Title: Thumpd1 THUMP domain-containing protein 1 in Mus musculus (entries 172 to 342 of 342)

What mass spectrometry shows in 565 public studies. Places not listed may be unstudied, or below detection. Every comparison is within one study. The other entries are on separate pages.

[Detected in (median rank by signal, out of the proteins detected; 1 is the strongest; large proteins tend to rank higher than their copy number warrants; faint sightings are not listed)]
  2-cell embryo | rank 1400 of 2200 (1 study)
  Hoxb8-FL cells | rank 1500 of 2600 (1 study)
  glomeruli | rank 3000 of 9700 (1 study)
  mesangial cells | rank 1800 of 3500 (1 study)
  hepatocytes | rank 2600 of 7600 (3 studies, 2000 to 4900)
  lung | rank 2400 of 6300 (15 studies, middle half 1600 to 2600)
  frontal cortex | rank 2200 of 5400 (2 studies, 1100 to 3400)
  small intestine | rank 2400 of 6000 (2 studies, 1500 to 3200)
  renal proximal tubule cells | rank 1400 of 2000 (1 study)
  lung neutrophils | rank 1900 of 4000 (2 studies, 1800 to 2100)
  fibroblasts | rank 2500 of 6400 (2 studies, 1900 to 3000)
  hypothalamus | rank 2500 of 6300 (5 studies, 1200 to 2900)
  olfactory bulb | rank 1900 of 3600 (3 studies, 750 to 3100)
  muscle | rank 1800 of 3500 (2 studies)
  epididymal white adipose tissue | rank 2300 of 5500 (4 studies, 1500 to 2800)
  heart left ventricle | rank 2100 of 4600 (4 studies, 1600 to 2900)
  1-cell embryo | rank 1600 of 2500 (1 study)
  bone marrow inflammatory monocytes | rank 2600 of 6700 (1 study)
  Paneth cells | rank 2100 of 4600 (1 study)
  NCU10K cells | rank 1900 of 3600 (1 study)
  pancreatic cancer organoids | rank 2300 of 5100 (1 study)
  tail tendon | rank 1500 of 2300 (1 study)
  pelvis | rank 2500 of 6100 (1 study)
  stomach | rank 2800 of 7700 (3 studies, 2300 to 2900)
  distal colon | rank 2500 of 6000 (1 study)
  jejunum | rank 2400 of 5400 (3 studies, 2100 to 3000)
  Hoxb8-derived macrophages | rank 2300 of 5100 (2 studies, 2000 to 2700)
  Pfa1 cells | rank 2100 of 4100 (1 study)
  primary hepatocytes | rank 2300 of 4900 (2 studies, 2000 to 2700)
  alveolar type 2 cells | rank 2000 of 3700 (1 study)
  left atrium | rank 2400 of 5300 (2 studies, 2200 to 2600)
  hippocampus | rank 2300 of 4800 (27 studies, middle half 1900 to 2800)
  tibialis anterior muscle | rank 1800 of 3000 (1 study)
  striatum | rank 2600 of 6100 (6 studies, 1400 to 3400)
  right atrium | rank 2500 of 5500 (2 studies, 2400 to 2600)
  bone marrow monocytes | rank 2100 of 4100 (1 study)
  granulosa cells | rank 1900 of 3200 (1 study)
  sublingual gland | rank 2100 of 3900 (1 study)
  colon epithelium (Mus musculus with Citrobacter rodentium) | rank 2700 of 6300 (1 study)
  cortical GFP-negative cells | rank 2200 of 3900 (2 studies, 1900 to 2400)
  blood myeloid cells | rank 2700 of 6000 (1 study)
  subcutaneous white adipose tissue | rank 2700 of 6100 (3 studies, 2000 to 3100)
  Paneth cells (Mus musculus with Salmonella enterica) | rank 2300 of 4600 (1 study)
  proximal colon | rank 2700 of 5900 (1 study)
  bone marrow neutrophils | rank 2200 of 3800 (2 studies, 1900 to 2400)
  calvaria | rank 2400 of 4600 (1 study)
  Pfa1 embryonic fibroblasts | rank 1800 of 2800 (1 study)
  liver | rank 2700 of 5700 (50 studies, middle half 2300 to 3000)
  alveolar macrophages | rank 2300 of 4000 (1 study)
  nucleus pulposus | rank 2300 of 4300 (1 study)
  cultured microglia | rank 3000 of 7000 (1 study)
  ileum | rank 2800 of 6100 (1 study)
  GT1-7 cells | rank 2200 of 3700 (1 study)
  diaphragm | rank 2800 of 6100 (1 study)
  gonadal adipose tissue | rank 2900 of 6400 (1 study)
  Y1 cells | rank 2200 of 3400 (1 study)
  back skin | rank 2200 of 3600 (1 study)
  aorta | rank 2500 of 4600 (2 studies, 2000 to 3000)
  pancreatic epithelial cells | rank 2700 of 5400 (1 study)
  submandibular gland | rank 2300 of 3900 (1 study)
  right ventricle | rank 2600 of 5000 (2 studies)
  brown adipose tissue | rank 2900 of 6000 (5 studies, 2000 to 3600)
  heart | rank 2700 of 5200 (10 studies, middle half 2200 to 3000)
  osteoclasts | rank 2200 of 3400 (1 study)
  subcutaneous adipose tissue | rank 3000 of 6200 (2 studies, 2200 to 3800)
  MEF cells | rank 2700 of 5100 (1 study)
  sciatic nerve | rank 3000 of 6400 (5 studies, 1500 to 4100)
  intestinal epithelial cells | rank 3300 of 7300 (1 study)
  spinal cord | rank 2800 of 5400 (2 studies, 2300 to 3300)
  skeletal muscle | rank 2500 of 4200 (6 studies, 1200 to 3100)
  calvarial osteoblasts | rank 2700 of 4800 (1 study)
  visceral adipose tissue | rank 3600 of 8700 (1 study)
  corpus callosum | rank 2800 of 5100 (2 studies, 2200 to 3300)
  cultured hippocampal neurons | rank 2600 of 4400 (1 study)
  lung adenocarcinoma cells | rank 2900 of 5500 (1 study)
  liver endothelial cells | rank 2500 of 4100 (1 study)
  hippocampal neurons | rank 3500 of 7300 (2 studies, 3200 to 3800)
  left ventricle | rank 2900 of 4900 (4 studies, 2600 to 3100)
  iKras PDAC cells | rank 3000 of 5100 (1 study)
  cortico-hippocampal neurons | rank 2600 of 3800 (1 study)
  C2C12 myotubes | rank 3000 of 5300 (2 studies, 2400 to 3700)
  intestinal crypts | rank 2800 of 4100 (1 study)
  cecum | rank 3000 of 4200 (1 study)
  astrocytes | rank 3800 of 6800 (2 studies, 3700 to 3800)
  pericytes | rank 3300 of 5000 (1 study)
  MIN6 cells | rank 3500 of 5600 (2 studies, 1600 to 5300)
  soleus muscle | rank 3300 of 5000 (3 studies, 2600 to 3500)
  kidney tubules | rank 3800 of 6100 (2 studies, 3200 to 4400)
  adipose tissue | rank 4000 of 6500 (1 study)
  mammary xenograft tumor (Homo sapiens with Mus musculus) | rank 4600 of 8100 (1 study)

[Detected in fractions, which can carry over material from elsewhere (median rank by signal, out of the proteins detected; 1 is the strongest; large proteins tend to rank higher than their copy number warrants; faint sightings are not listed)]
  retina outer nuclear layer, outer nuclear layer | rank 360 of 3200 (1 study)
  brain endothelial cells, culture medium | rank 340 of 2000 (1 study)
  early differentiated embryonic stem cells, chromatin | rank 760 of 4200 (1 study)
  epiblast stem cells, chromatin | rank 780 of 4000 (1 study)
  embryonic stem cells, chromatin | rank 730 of 3400 (4 studies, 450 to 1000)
  bone marrow, cytoplasm | rank 1100 of 7300 (1 study)
  mesothelial cells, cytosol | rank 830 of 4200 (1 study)
  cortical cultures, culture medium (Mus musculus with Human alphaherpesvirus 1) | rank 660 of 2600 (1 study)
  stem cells, chromatin | rank 1000 of 4600 (1 study)
  cerebral cortex, cytosol | rank 1400 of 8200 (1 study)
  C2C12 cells, cytoplasm | rank 1300 of 6900 (1 study)
  small intestinal epithelial cells, cytosol | rank 1100 of 4900 (1 study)
  brain microvessels, microvascular fragments | rank 1500 of 9100 (1 study)
  embryonic stem cells, cytosol | rank 900 of 3300 (1 study)
  hippocampus, cytosol | rank 1500 of 7800 (1 study)
  heart left ventricle, soluble fraction | rank 1600 of 5500 (1 study)
  gonadal white adipocytes, culture medium | rank 2000 of 6900 (1 study)
  bone marrow, membranes | rank 2500 of 8900 (1 study)

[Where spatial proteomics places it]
  cytoplasm | liver

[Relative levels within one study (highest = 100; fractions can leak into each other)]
  thymus 100, spleen 93, lung 14
  blastocyst 100, morula 75, 8-cell embryo 66, late 1-cell embryo 61, down to MII oocytes 49
  microglia 100, BV-2 cells 54, cultured microglia 20
  bone marrow 100, spleen 88, small intestine 86, large intestine 65, down to heart 34
  paw skin 100, dorsal root ganglion 34, dorsal spinal cord 32, sciatic nerve 16
  fractions of neural stem cells: cytosol 100, whole 43, nucleus 6
  fractions of 4T1 cells: large extracellular vesicles 100, 2800 g pellet 95, blebbisomes 30, small extracellular vesicles 29, down to motile vesicles 6

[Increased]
  secreted proteins in concentrated culture supernatant of mouse 9091 pancreatic cancer cells; trametinib plus nintedanib (3 days) vs untreated: 1.6-fold (n=3)
  secreted proteins in concentrated culture supernatant of mouse 9091 pancreatic cancer cells; trametinib plus nintedanib (7 days) vs untreated: 1.6-fold (n=3)
  blastocysts from C57BL/6J female x PWK/PhJ male mice, cultured in vitro from 8-cell embryos vs full-grown oocytes of C57BL/6J female mice; blastocyst vs full-grown oocyte: 24-fold (n=2)
  mouse embryonic fibroblasts and early iPSC colonies during reprogramming with Yamanaka factors; day 3 vs day 0 of reprogramming, wild-type: 1.6-fold (n=3)
  liver of mice; liver-specific Lonp1 knockout vs wild type: 2.1-fold (n=3)

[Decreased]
  primary B cells from mouse lymph nodes, activated in culture; LPS + IL-4 stimulation vs naive: 1.6-fold (n=3)
  splenic CD23+ B cells from mice, purified and stimulated in vitro; TLR9 ligand added vs none, in wild-type B cells stimulated with anti-IgM and anti-CD40: 1.4-fold (n=4)
  splenic CD23+ B cells from mice, purified and stimulated in vitro; TLR9 ligand added vs none, in Rock1 knockout B cells stimulated with anti-IgM and anti-CD40: 1.4-fold (n=4)
  B cells purified from lymph nodes of adult C57BL/6 mice; anti-CD40 + IL-4 (40 h) vs naive: 1.9-fold (n=3)
  B cells purified from lymph nodes of adult C57BL/6 mice; anti-IgM + anti-CD40 + IL-4 (40 h) vs naive: 1.6-fold (n=3)
  B cells purified from lymph nodes of adult C57BL/6 mice; anti-IgM + IL-4 (40 h) vs naive: 1.9-fold (n=3)
  brown adipose tissue of adult male C57BL/6J mice; diet-induced obesity (high-fat diet) vs normal chow control: 1.7-fold (n=6)
  CD8+ T cells from wild-type mice; CD3/CD28 stimulation for 48 h vs not stimulated, Foxk1 knockout: 1.7-fold (n=4)
  EpCAM+ colonic epithelial cells sorted from distal colon of C57BL/6 mice; CRM12 C. rodentium-attached cells (6 dpi) vs uninfected: 1.5-fold (n=3)
  mouse embryonic fibroblasts and early iPSC colonies during reprogramming with Yamanaka factors; CYLD-deficient vs wild-type, day 3 of reprogramming: 2.1-fold (n=3)
  mouse embryonic fibroblasts and early iPSC colonies during reprogramming with Yamanaka factors; CYLD-deficient vs wild-type, day 4 of reprogramming: 2.2-fold (n=3)
  mouse embryonic stem cells (E14TG2a) differentiated towards epiblast-like cells; 72 h of epiblast-like cell induction vs untreated: 1.5-fold (n=4)
  neutrophils differentiated from mouse Hoxb8 cells for 4 days vs mouse Hoxb8 cell-derived progenitors, before differentiation; day 4 neutrophils vs day 0 progenitors, control cells: 5.2-fold (n=3)
  inguinal white adipose tissue of adult male C57BL/6J mice; high-fat diet-induced obesity vs chow-fed control: 3.2-fold (n=5)
  mini-gut organoids grown from mouse Lgr5+ intestinal stem cells in Matrigel; differentiated enterocyte-like state (Wnt inhibition with IWP-2) vs crypt-like state (Wnt stimulation with CHIR99021): 1.6-fold (n=3)
  mini-gut organoids grown in Matrigel from mouse Lgr5+ intestinal stem cells; differentiated (Wnt inhibition, IWP-2) vs crypt-like (Wnt stimulation, CHIR99021): 1.6-fold (n=3)
  kidney of C57BL/6J mice; 4 weeks vs 1 week of age: 1.6-fold (n=10)
  oocytes isolated from mouse ovaries; postnatal day 15 vs day 10: 2.5-fold (n=6)
  flow-sorted splenic CD4+ T cells from Plasmodium chabaudi-infected mice at day 6 of infection; activated (CD11a-positive) vs control (CD11a-negative) CD4+ T cells, in wild-type mice: 2.7-fold (n=3)
  flow-sorted splenic CD4+ T cells from Plasmodium chabaudi-infected mice at day 6 of infection; activated (CD11a-positive) vs control (CD11a-negative) CD4+ T cells, in P2rx7 knockout mice: 2.7-fold (n=3)

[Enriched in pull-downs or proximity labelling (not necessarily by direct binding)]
  anti-HA pull-downs from mouse B3 pre-B cells; HA-IKZF1 wild-type pull-down vs control cells pull-down: 12-fold (n=3)
  streptavidin pull-downs of biotin-tetrazine clicked proteins from mouse DC2.4 dendritic cells; 10 µM sterculic acid vs vehicle, no LPS: 2.6-fold (n=3)
  streptavidin pull-downs of biotin-tetrazine clicked proteins from mouse DC2.4 dendritic cells; 10 µM sterculic acid vs vehicle, both after 100 ng/mL LPS for 24 h: 2.8-fold (n=3)
  streptavidin pull-downs of EdU-labelled DNA-bound proteins from murine polyomavirus-infected C57 mouse embryonic fibroblasts; EdU pulse vs DMSO control, harvested immediately: 7.2-fold (n=5)
  streptavidin pull-downs of EdU-labelled DNA-bound proteins from murine polyomavirus-infected C57 mouse embryonic fibroblasts; EdU pulse-chase (2 h) vs DMSO control with 2 h chase: 4.3-fold (n=5)
  sciatic nerve axoplasm of mice, pulled down with biotinylated RNA; B2 SINE 5' fragment RNA pull-down vs biotin-only pull-down: 3.9-fold (n=3)

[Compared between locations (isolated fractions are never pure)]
  extracellular vesicles from mouse 4T1 breast cancer cells; MoVes vs large EVs: 18-fold lower (n=3)
  Mus musculus; dentate gyrus granule cells vs CA pyramidal cells: 3.4-fold higher (n=2)
  fractions of E14 mouse embryonic stem cells; nuclear extract vs cytosolic fraction: 9.1-fold lower (n=2)
  Mus musculus; kidney vs brain: 1.3-fold lower (n=2)
  Mus musculus nuclear extract; kidney vs liver, ZT7: 1.6-fold higher (n=3)
  Mus musculus; liver vs brain: 1.4-fold lower (n=2)
  Mus musculus nuclear extract; lung vs liver, ZT7: 2.4-fold higher (n=3)
  mouse neural stem cells; nucleus vs whole cell input: 7.4-fold lower (n=4)
  mouse neural stem cells; nucleus vs cytosol: 18-fold lower (n=4)
  Mus musculus; outer nuclear layer vs photoreceptor segments, in control mice: 6.7-fold higher (n=6)
  Mus musculus T-cell blasts; TIS vs parental cell lysate: 5.9-fold lower (n=3)
  Mus musculus T-cell blasts; exosomes vs parental cell lysate: 2.2-fold lower (n=3)
  Mus musculus T-cell blasts; TIS vs parental cell lysate: 5.5-fold lower (n=3)
  Mus musculus T-cell blasts; exosomes vs parental cell lysate: 2.4-fold lower (n=3)

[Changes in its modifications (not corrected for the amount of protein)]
  S119 phosphorylation (Q99J36): mouse 3T3-L1 adipocytes differentiated in culture; insulin (100 nM, 10 min) vs no insulin, in control cells: 2.3-fold higher (n=6)
  S119 phosphorylation (Q99J36): mouse embryonic stem cells grown in SILAC medium; etoposide (0.5 µM, 4 h) vs untreated: 1.5-fold higher (n=2)
  S119 phosphorylation (Q99J36): hippocampus of adult male C57BL/6N mice; pilocarpine-induced status epilepticus vs mock treatment, both 4 h after, diazepam given to both: 2.3-fold higher (n=4)
  S8 phosphorylation (Q99J36): Erk1-knockout, Erk2-null mouse embryonic stem cells expressing analogue-sensitive Erk2 Q103A and inducible cRAF-ErT2; 1-NM-PP1 vs DMSO pretreatment, both with 4OHT induction: 1.3-fold higher (n=3)
  S8 phosphorylation (Q99J36): quiescent primary lung fibroblasts from mice, grown to confluence in culture; 450 mOsm/l medium vs 350 mOsm/l control, both at 37 °C: 1.5-fold lower (n=2)
  S86 and/or S88 phosphorylation (Q99J36): mouse 3T3-L1 adipocytes differentiated in culture; dexamethasone vs untreated, both insulin-stimulated: 1.5-fold higher (n=4)
  S86 and/or S88 phosphorylation (Q99J36): mouse 3T3-L1 adipocytes differentiated in culture; dexamethasone vs untreated, both unstimulated: 1.6-fold higher (n=4)
  S86 and/or S88 phosphorylation (Q99J36): hearts of 15-week-old male FVB mice; ErbB2 knock-in with ERRα knockout vs wild type: 5.5-fold lower (n=5)
  S88 phosphorylation (Q99J36): mouse Ba/F3 pro-B cells expressing JAK2; EPO vs untreated, wild-type JAK2: 2.2-fold higher (n=4)
  S88 phosphorylation (Q99J36): mouse Ba/F3 pro-B cells expressing JAK2; ruxolitinib and EPO vs EPO alone, wild-type JAK2: 2.4-fold lower (n=4)